Phospho-2-dehydro-3-deoxyheptonate aldolase (phzC1), Pseudomonas aeruginosa

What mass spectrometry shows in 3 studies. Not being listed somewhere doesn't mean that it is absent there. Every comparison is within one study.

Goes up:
Pseudomonas aeruginosa clinical isolate LESB58 grown in cation-adjusted Mueller-Hinton broth | aztreonam (4 h) vs untreated 4 h control | 1.8x (n=4)
Pseudomonas aeruginosa clinical isolate LESB58 grown in cation-adjusted Mueller-Hinton broth | piperacillin (4 h) vs untreated 4 h control | 2x (n=4)

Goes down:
Pseudomonas aeruginosa clinical isolate LESB58 grown in cation-adjusted Mueller-Hinton broth | carbenicillin (4 h) vs untreated 4 h control | 5.6x (n=4)
Pseudomonas aeruginosa cultured in LB medium to early stationary phase | oxaborole-resistant mutant 5 vs wild type | 4.2x (n=4)
Pseudomonas aeruginosa cultured in LB medium to early stationary phase | oxaborole-resistant mutant 7 vs wild type | 3.4x (n=4)
Pseudomonas aeruginosa cultured in LB medium to early stationary phase | oxaborole-resistant mutant 10 vs wild type | 4.8x (n=4)
Pseudomonas aeruginosa cultured in LB medium to early stationary phase | oxaborole-resistant mutant 11 vs wild type | 39x (n=4)
Pseudomonas aeruginosa PAO1 cells | 10 µM D3 vs DMSO | 2.4x (n=4)